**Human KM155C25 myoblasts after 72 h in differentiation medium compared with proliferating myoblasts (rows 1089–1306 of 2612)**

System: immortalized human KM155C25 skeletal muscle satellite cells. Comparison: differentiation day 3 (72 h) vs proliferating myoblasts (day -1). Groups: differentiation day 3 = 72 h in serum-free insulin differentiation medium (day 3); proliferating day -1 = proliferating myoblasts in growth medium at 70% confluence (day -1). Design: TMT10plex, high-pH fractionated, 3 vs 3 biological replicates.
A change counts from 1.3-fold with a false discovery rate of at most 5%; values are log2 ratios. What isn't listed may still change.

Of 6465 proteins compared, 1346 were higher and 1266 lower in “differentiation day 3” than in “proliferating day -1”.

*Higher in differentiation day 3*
• SLC41A3 – Solute carrier family 41 member 3	+0.7, 3/3 agree
• ERMP1 – Endoplasmic reticulum metallopeptidase 1	+0.7, 3/3 agree
• GNPDA1 – Glucosamine-6-phosphate deaminase 1	+0.7, 3/3 agree
• FAM117B – Protein FAM117B	+0.7, 3/3 agree
• NISCH – Nischarin	+0.7, 3/3 agree
• ACAD8 – Isobutyryl-CoA dehydrogenase, mitochondrial	+0.7, 3/3 agree
• FGFR4 – Fibroblast growth factor receptor 4	+0.7, 3/3 agree
• MTX3 – Metaxin-3	+0.7, 3/3 agree
• PHLDB2 – Pleckstrin homology-like domain family B member 2	+0.7, 3/3 agree
• PTGER2 – Prostaglandin E2 receptor EP2 subtype	+0.7, 3/3 agree
• TCEAL1 – Transcription elongation factor A protein-like 1	+0.7, 3/3 agree
• TNS1 – Tensin-1	+0.6, 3/3 agree
• GNG5 – Guanine nucleotide-binding protein G(I)/G(S)/G(O) subunit gamma-5	+0.6, 3/3 agree
• FDXR – NADPH:adrenodoxin oxidoreductase, mitochondrial	+0.6, 3/3 agree
• SERAC1 – Protein SERAC1	+0.6, 3/3 agree
• OGDH – 2-oxoglutarate dehydrogenase complex component E1	+0.6, 3/3 agree
• AGAP3 – Arf-GAP with GTPase, ANK repeat and PH domain-containing protein 3	+0.6, 3/3 agree
• PLGRKT – Plasminogen receptor (KT)	+0.6, 3/3 agree
• TIMM8A – Mitochondrial import inner membrane translocase subunit Tim8 A	+0.6, 3/3 agree
• TMED1 – Transmembrane emp24 domain-containing protein 1	+0.6, 3/3 agree
• HYOU1 – Hypoxia up-regulated protein 1	+0.6, 3/3 agree
• MPV17 – Mitochondrial inner membrane protein Mpv17	+0.6, 3/3 agree
• ATP5IF1 – ATPase inhibitor, mitochondrial	+0.6, 3/3 agree
• TRAFD1 – TRAF-type zinc finger domain-containing protein 1	+0.6, 3/3 agree
• METAP2 – Methionine aminopeptidase 2	+0.6, 3/3 agree
• GSTT1 – Glutathione S-transferase theta-1	+0.6, 3/3 agree
• HSD17B10 – 3-hydroxyacyl-CoA dehydrogenase type-2	+0.6, 3/3 agree
• SPG21 – Maspardin	+0.6, 3/3 agree
• ACADM – Medium-chain specific acyl-CoA dehydrogenase, mitochondrial	+0.6, 3/3 agree
• ACSL1 – Long-chain-fatty-acid--CoA ligase 1	+0.6, 3/3 agree
• TST – Thiosulfate sulfurtransferase	+0.6, 3/3 agree
• RBFOX2 – RNA binding protein fox-1 homolog 2	+0.6, 3/3 agree
• COA7 – Cytochrome c oxidase assembly factor 7	+0.6, 3/3 agree
• TOLLIP – Toll-interacting protein	+0.6, 3/3 agree
• SCLY – Selenocysteine lyase	+0.6, 3/3 agree
• GCDH – Glutaryl-CoA dehydrogenase, mitochondrial	+0.6, 3/3 agree
• SEPTIN9 – Septin-9	+0.6, 3/3 agree
• CPS1 – Carbamoyl-phosphate synthase [ammonia], mitochondrial	+0.6, 3/3 agree
• SLC27A1 – Long-chain fatty acid transport protein 1	+0.6, 3/3 agree
• RPP40 – Ribonuclease P protein subunit p40	+0.6, 3/3 agree
• MRPS11 – Small ribosomal subunit protein uS11m	+0.6, 3/3 agree
• CDH15 – Cadherin-15	+0.6, 3/3 agree
• CCDC51 – Mitochondrial potassium channel	+0.6, 3/3 agree
• ENPP4 – Bis(5'-adenosyl)-triphosphatase ENPP4	+0.6, 3/3 agree
• OPA3 – Optic atrophy 3 protein	+0.6, 3/3 agree
• NUDT9 – ADP-ribose pyrophosphatase, mitochondrial	+0.6, 3/3 agree
• CST3 – Cystatin-C	+0.6, 3/3 agree
• PRKAB1 – 5'-AMP-activated protein kinase subunit beta-1	+0.6, 3/3 agree
• C19orf47 – Uncharacterized protein C19orf47	+0.6, 3/3 agree
• ARHGEF7 – Rho guanine nucleotide exchange factor 7	+0.6, 3/3 agree
• VARS2 – Valine--tRNA ligase, mitochondrial	+0.6, 3/3 agree
• POMP – Proteasome maturation protein	+0.6, 3/3 agree
• CNPY4 – Protein canopy homolog 4	+0.6, 3/3 agree
• GSTCD – Glutathione S-transferase C-terminal domain-containing protein	+0.6, 3/3 agree
• FBXO10 – F-box only protein 10	+0.6, 3/3 agree
• ATP5MG – ATP synthase F(0) complex subunit g, mitochondrial	+0.6, 3/3 agree
• FCHSD2 – F-BAR and double SH3 domains protein 2	+0.6, 3/3 agree
• PTGR2 – Prostaglandin reductase 2	+0.6, 3/3 agree
• BCKDHB – 2-oxoisovalerate dehydrogenase subunit beta, mitochondrial	+0.6, 3/3 agree
• EIF4A2 – Eukaryotic initiation factor 4A-II	+0.6, 3/3 agree
• ADGRE2 – Adhesion G protein-coupled receptor E2	+0.6, 3/3 agree
• GHITM – Growth hormone-inducible transmembrane protein	+0.6, 3/3 agree
• NDUFA6 – NADH dehydrogenase [ubiquinone] 1 alpha subcomplex subunit 6	+0.6, 3/3 agree
• MUSK – Muscle, skeletal receptor tyrosine-protein kinase	+0.6, 3/3 agree
• SLC25A25 – Mitochondrial adenyl nucleotide antiporter SLC25A25	+0.6, 3/3 agree
• SARS2 – Serine--tRNA ligase, mitochondrial	+0.6, 3/3 agree
• HOOK2 – Protein Hook homolog 2	+0.6, 3/3 agree
• GOLGA2 – Golgin subfamily A member 2	+0.6, 3/3 agree
• GLB1 – Beta-galactosidase	+0.6, 3/3 agree
• USP13 – Ubiquitin carboxyl-terminal hydrolase 13	+0.6, 3/3 agree
• ACSF3 – Malonate--CoA ligase ACSF3, mitochondrial	+0.6, 3/3 agree
• ATP5PO – ATP synthase peripheral stalk subunit OSCP, mitochondrial	+0.6, 3/3 agree
• CHRNA1 – Acetylcholine receptor subunit alpha	+0.6, 3/3 agree
• MXRA7 – Matrix-remodeling-associated protein 7	+0.6, 3/3 agree
• CNNM3 – Metal transporter CNNM3	+0.6, 3/3 agree
• PIEZO1 – Piezo-type mechanosensitive ion channel component 1	+0.6, 3/3 agree
• DPP4 – Dipeptidyl peptidase 4	+0.6, 3/3 agree
• CHID1 – Chitinase domain-containing protein 1	+0.6, 3/3 agree
• GM2A – Ganglioside GM2 activator	+0.6, 3/3 agree
• BPHL – Serine hydrolase BPHL	+0.6, 3/3 agree
• NR3C1 – Glucocorticoid receptor	+0.6, 3/3 agree
• S100A10 – Protein S100-A10	+0.6, 3/3 agree
• RMDN3 – Regulator of microtubule dynamics protein 3	+0.6, 3/3 agree
• NAPRT – Nicotinate phosphoribosyltransferase	+0.6, 3/3 agree
• FBXW8 – F-box/WD repeat-containing protein 8	+0.6, 3/3 agree
• QKI – KH domain-containing RNA-binding protein QKI	+0.6, 3/3 agree
• SURF1 – Surfeit locus protein 1	+0.6, 3/3 agree
• HECTD4 – Probable E3 ubiquitin-protein ligase HECTD4	+0.6, 3/3 agree
• SLC20A2 – Sodium-dependent phosphate transporter 2	+0.6, 3/3 agree
• DYSF – Dysferlin	+0.6, 3/3 agree
• ABHD10 – Palmitoyl-protein thioesterase ABHD10, mitochondrial	+0.6, 3/3 agree
• TAP2 – Antigen peptide transporter 2	+0.6, 3/3 agree
• ARMCX3 – Armadillo repeat-containing X-linked protein 3	+0.6, 3/3 agree
• PDXK – Pyridoxal kinase	+0.6, 3/3 agree
• UBXN6 – UBX domain-containing protein 6	+0.6, 3/3 agree
• HTRA1 – Serine protease HTRA1	+0.6, 3/3 agree
• USP9Y – Ubiquitin carboxyl-terminal hydrolase 9Y	+0.6, 3/3 agree
• ALDOA – Fructose-bisphosphate aldolase A	+0.6, 3/3 agree
• IRF2BPL – Probable E3 ubiquitin-protein ligase IRF2BPL	+0.6, 3/3 agree
• ATP5F1C – ATP synthase F(1) complex subunit gamma, mitochondrial	+0.6, 3/3 agree
• HSPG2 – Basement membrane-specific heparan sulfate proteoglycan core protein	+0.6, 3/3 agree
• SLC25A46 – Mitochondrial outer membrane protein SLC25A46	+0.6, 3/3 agree
• BCAS3 – BCAS3 microtubule associated cell migration factor	+0.6, 3/3 agree
• SUCLA2 – Succinate--CoA ligase [ADP-forming] subunit beta, mitochondrial	+0.6, 3/3 agree
• CPQ – Carboxypeptidase Q	+0.6, 3/3 agree
• EPM2AIP1 – EPM2A-interacting protein 1	+0.6, 3/3 agree
• NMI – N-myc-interactor	+0.6, 3/3 agree
• TBC1D1 – TBC1 domain family member 1	+0.6, 3/3 agree
• SEMA6B – Semaphorin-6B	+0.6, 3/3 agree

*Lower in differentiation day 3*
• NCL – Nucleolin	-0.7, 3/3 agree
• CDK4 – Cyclin-dependent kinase 4	-0.7, 3/3 agree
• TONSL – Tonsoku-like protein	-0.7, 3/3 agree
• CBFB – Core-binding factor subunit beta	-0.7, 3/3 agree
• L3MBTL3 – Lethal(3)malignant brain tumor-like protein 3	-0.7, 3/3 agree
• EIF3B – Eukaryotic translation initiation factor 3 subunit B	-0.7, 3/3 agree
• PTBP1 – Polypyrimidine tract-binding protein 1	-0.7, 3/3 agree
• ZFHX3 – Zinc finger homeobox protein 3	-0.7, 3/3 agree
• ATP6V1G1 – V-type proton ATPase subunit G 1	-0.7, 3/3 agree
• STXBP6 – Syntaxin-binding protein 6	-0.7, 3/3 agree
• RAB11FIP1 – Rab11 family-interacting protein 1	-0.7, 3/3 agree
• HDAC7 – Histone deacetylase 7	-0.7, 3/3 agree
• HNRNPD – Heterogeneous nuclear ribonucleoprotein D0	-0.7, 3/3 agree
• CYTH3 – Cytohesin-3	-0.7, 3/3 agree
• FRG1 – Protein FRG1	-0.7, 3/3 agree
• FEN1 – Flap endonuclease 1	-0.7, 3/3 agree
• HNRNPA1 – Heterogeneous nuclear ribonucleoprotein A1	-0.7, 3/3 agree
• RFC3 – Replication factor C subunit 3	-0.7, 3/3 agree
• GPATCH11 – G patch domain-containing protein 11	-0.7, 3/3 agree
• TWF1 – Twinfilin-1	-0.7, 3/3 agree
• CHTF18 – Chromosome transmission fidelity protein 18 homolog	-0.7, 3/3 agree
• EWSR1 – RNA-binding protein EWS	-0.7, 3/3 agree
• NOSIP – Nitric oxide synthase-interacting protein	-0.7, 3/3 agree
• ZNHIT6 – Box C/D snoRNA protein 1	-0.6, 3/3 agree
• MTFR1 – Mitochondrial fission regulator 1	-0.6, 3/3 agree
• EIF4B – Eukaryotic translation initiation factor 4B	-0.6, 3/3 agree
• SLC19A1 – Reduced folate transporter	-0.6, 3/3 agree
• JCAD – Junctional cadherin 5-associated protein	-0.6, 3/3 agree
• ADSS2 – Adenylosuccinate synthetase isozyme 2	-0.6, 3/3 agree
• NR2F1 – COUP transcription factor 1	-0.6, 3/3 agree
• ZNF791 – Zinc finger protein 791	-0.6, 3/3 agree
• LIPA – Lysosomal acid lipase/cholesteryl ester hydrolase	-0.6, 3/3 agree
• RFC1 – Replication factor C subunit 1	-0.6, 3/3 agree
• TWF2 – Twinfilin-2	-0.6, 3/3 agree
• S100A11 – Protein S100-A11	-0.6, 3/3 agree
• BIRC2 – Baculoviral IAP repeat-containing protein 2	-0.6, 3/3 agree
• COPE – Coatomer subunit epsilon	-0.6, 3/3 agree
• TOE1 – Target of EGR1 protein 1	-0.6, 3/3 agree
• GTF2E2 – Transcription initiation factor IIE subunit beta	-0.6, 3/3 agree
• NEDD1 – Protein NEDD1	-0.6, 3/3 agree
• RNF169 – E3 ubiquitin-protein ligase RNF169	-0.6, 3/3 agree
• IRAK4 – Interleukin-1 receptor-associated kinase 4	-0.6, 3/3 agree
• BZW1 – eIF5-mimic protein 2	-0.6, 3/3 agree
• PSMA7 – Proteasome subunit alpha type-7	-0.6, 3/3 agree
• AP2B1 – AP-2 complex subunit beta	-0.6, 3/3 agree
• PPP1CA – Serine/threonine-protein phosphatase PP1-alpha catalytic subunit	-0.6, 3/3 agree
• ADAMTSL1 – ADAMTS-like protein 1	-0.6, 3/3 agree
• JPT2 – Jupiter microtubule associated homolog 2	-0.6, 3/3 agree
• DTYMK – Thymidylate kinase	-0.6, 3/3 agree
• NCOA3 – Nuclear receptor coactivator 3	-0.6, 3/3 agree
• SUMO2 – Small ubiquitin-related modifier 2	-0.6, 3/3 agree
• GDI2 – Rab GDP dissociation inhibitor beta	-0.6, 3/3 agree
• TNFRSF10B – Tumor necrosis factor receptor superfamily member 10B	-0.6, 3/3 agree
• RPL6 – Large ribosomal subunit protein eL6	-0.6, 3/3 agree
• FBXO7 – F-box only protein 7	-0.6, 3/3 agree
• SZRD1 – SUZ RNA-binding domain-containing	-0.6, 3/3 agree
• APOL2 – Apolipoprotein L2	-0.6, 3/3 agree
• CENPI – Centromere protein I	-0.6, 3/3 agree
• NAV3 – Neuron navigator 3	-0.6, 3/3 agree
• HAUS6 – HAUS augmin-like complex subunit 6	-0.6, 3/3 agree
• SSR1 – Translocon-associated protein subunit alpha	-0.6, 3/3 agree
• ITGA10 – Integrin alpha-10	-0.6, 3/3 agree
• BRD2 – Bromodomain-containing protein 2	-0.6, 3/3 agree
• RABGAP1L – Rab GTPase-activating protein 1-like	-0.6, 3/3 agree
• CTSV – Cathepsin L2	-0.6, 3/3 agree
• PRKCI – Protein kinase C iota type	-0.6, 3/3 agree
• CLIC4 – Chloride intracellular channel protein 4	-0.6, 3/3 agree
• ARID5B – AT-rich interactive domain-containing protein 5B	-0.6, 3/3 agree
• CCT7 – T-complex protein 1 subunit eta	-0.6, 3/3 agree
• MEX3D – RNA-binding protein MEX3D	-0.6, 3/3 agree
• GTF2F2 – General transcription factor IIF subunit 2	-0.6, 3/3 agree
• REEP4 – Receptor expression-enhancing protein 4	-0.6, 3/3 agree
• PPA1 – Inorganic pyrophosphatase	-0.6, 3/3 agree
• CBX5 – Chromobox protein homolog 5	-0.6, 3/3 agree
• TXNRD1 – Thioredoxin reductase 1, cytoplasmic	-0.6, 3/3 agree
• MYO5A – Unconventional myosin-Va	-0.6, 3/3 agree
• SLC39A10 – Zinc transporter ZIP10	-0.6, 3/3 agree
• PSTPIP2 – Proline-serine-threonine phosphatase-interacting protein 2	-0.6, 3/3 agree
• GRWD1 – Glutamate-rich WD repeat-containing protein 1	-0.6, 3/3 agree
• PSME3IP1 – PSME3-interacting protein	-0.6, 3/3 agree
• UCHL1 – Ubiquitin carboxyl-terminal hydrolase isozyme L1	-0.6, 3/3 agree
• SERF2 – Small EDRK-rich factor 2	-0.6, 3/3 agree
• LPP – Lipoma-preferred partner	-0.6, 3/3 agree
• VRK1 – Serine/threonine-protein kinase VRK1	-0.6, 3/3 agree
• CAPN2 – Calpain-2 catalytic subunit	-0.6, 3/3 agree
• MAP2K1 – Dual specificity mitogen-activated protein kinase kinase 1	-0.6, 3/3 agree
• SLC43A3 – Equilibrative nucleobase transporter 1	-0.6, 3/3 agree
• ACTR2 – Actin-related protein 2	-0.6, 3/3 agree
• RAI14 – Ankycorbin	-0.6, 3/3 agree
• UROD – Uroporphyrinogen decarboxylase	-0.6, 3/3 agree
• EEF1G – Elongation factor 1-gamma	-0.6, 3/3 agree
• TXNDC9 – Thioredoxin domain-containing protein 9	-0.6, 3/3 agree
• CALD1 – Caldesmon	-0.6, 3/3 agree
• H1-5 – Histone H1.5	-0.6, 3/3 agree
• CHST14 – Carbohydrate sulfotransferase 14	-0.6, 3/3 agree
• DNAJA1 – DnaJ homolog subfamily A member 1	-0.6, 3/3 agree
• NFATC2IP – NFATC2-interacting protein	-0.6, 3/3 agree
• PDCD5 – Programmed cell death protein 5	-0.6, 3/3 agree
• EIF4A1 – Eukaryotic initiation factor 4A-I	-0.6, 3/3 agree
• CD2AP – CD2-associated protein	-0.6, 3/3 agree
• GALNT1 – Polypeptide N-acetylgalactosaminyltransferase 1	-0.6, 3/3 agree
• RCN1 – Reticulocalbin-1	-0.6, 3/3 agree
• YWHAQ – 14-3-3 protein theta	-0.6, 3/3 agree
• G3BP1 – Ras GTPase-activating protein-binding protein 1	-0.6, 3/3 agree
• SMARCC1 – SWI/SNF complex subunit SMARCC1	-0.6, 3/3 agree
• SGPP1 – Sphingosine-1-phosphate phosphatase 1	-0.6, 3/3 agree
• RPS14 – Small ribosomal subunit protein uS11	-0.6, 3/3 agree
• CALCOCO2 – Calcium-binding and coiled-coil domain-containing protein 2	-0.6, 3/3 agree
• GNE – Bifunctional UDP-N-acetylglucosamine 2-epimerase/N-acetylmannosamine kinase	-0.6, 3/3 agree